**Smg9, Nonsense-mediated mRNA decay factor SMG9, Rattus norvegicus [Q5PQS6]**

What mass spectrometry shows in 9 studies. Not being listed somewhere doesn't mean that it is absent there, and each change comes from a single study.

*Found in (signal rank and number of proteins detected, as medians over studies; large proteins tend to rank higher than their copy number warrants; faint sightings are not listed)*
- spermatids: rank 620 of 4200 (1 study)
- spermatocytes: rank 770 of 4300 (1 study)
- testis: rank 2000 of 2900 (3 studies, 1900 to 3200)
- Sertoli cells: rank 2800 of 4400 (1 study)
- primitive heart tube: rank 3700 of 7100 (1 study)
- heart primordium: rank 3900 of 7200 (1 study)
- cultured neuronal cells: rank 4300 of 6300 (1 study)
- bone marrow mesenchymal stromal cells: rank 4900 of 7300 (1 study)
- INS-1E cells: rank 6400 of 10000 (1 study)

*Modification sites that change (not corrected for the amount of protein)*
- S2 phosphorylation (Q5PQS6): DNP vs untreated [differentiated rat L6 myotubes]: 1.8× higher (n=4)
- S2 phosphorylation (Q5PQS6): aripiprazole vs untreated [differentiated rat L6 myotubes]: 2.2× higher (n=4)
- S4 phosphorylation (Q5PQS6): DNP vs untreated [differentiated rat L6 myotubes]: 1.6× higher (n=4)
- S53 phosphorylation (Q5PQS6): hyperosmotic stress vs untreated [differentiated rat L6 myotubes]: 1.8× lower (n=3)
- S7 phosphorylation (Q5PQS6): DNP vs untreated [differentiated rat L6 myotubes]: 1.5× higher (n=4)
- S7 phosphorylation (Q5PQS6): aripiprazole vs untreated [differentiated rat L6 myotubes]: 2× higher (n=4)
- S7 phosphorylation (Q5PQS6): hyperosmotic stress vs untreated [differentiated rat L6 myotubes]: 1.6× lower (n=3)